Neurospora crassa gul-1 (Cell wall biogenesis protein phosphatase Ssd1)

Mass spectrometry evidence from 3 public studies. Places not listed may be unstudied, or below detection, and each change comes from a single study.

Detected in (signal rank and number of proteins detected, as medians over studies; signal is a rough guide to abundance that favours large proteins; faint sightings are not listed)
* mycelium	#73 of 3600 (1 study)
* conidia	#240 of 3600 (1 study)
* cultured cells	#260 of 3200 (2 studies, 120 to 390)